**PF3D7_1032200 – Uncharacterized protein in Plasmodium falciparum [C6S3E0]**

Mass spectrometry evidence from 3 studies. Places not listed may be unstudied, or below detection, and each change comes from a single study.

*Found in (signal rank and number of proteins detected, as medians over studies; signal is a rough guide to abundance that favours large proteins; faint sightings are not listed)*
- stage V gametocytes; #970 of 2300 (1 study)

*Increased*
- Plasmodium falciparum IGP2 gametocytes in cultured human red blood cells; DPL deletion vs wild type, day 6: 2× (n=4)

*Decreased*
- Plasmodium falciparum parasites in cultured human red blood cells, whole cell lysate; GID1 knockout vs wild type: 2.5× (n=5)
- Plasmodium falciparum parasites in cultured human red blood cells, whole cell lysate; GID2 knockout vs wild type: quantified only in wild type (n=5)

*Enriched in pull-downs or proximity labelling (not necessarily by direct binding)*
- anti-FLAG pull-downs from stage V gametocytes of Plasmodium falciparum NF54/iGP2; Pfs230-FLAG pull-down vs wild-type (untagged) pull-down: quantified only in Pfs230-FLAG (n=3)